# Chitinase-1 (chit-1), Neurospora crassa

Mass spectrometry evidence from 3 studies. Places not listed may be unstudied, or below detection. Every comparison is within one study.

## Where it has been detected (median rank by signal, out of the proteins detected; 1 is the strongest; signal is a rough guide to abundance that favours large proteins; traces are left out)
conidia  rank 1700 of 3600 (1 study)
mycelium  rank 2000 of 3600 (1 study)
cultured cells  rank 2200 of 3200 (2 studies, 1900 to 2400)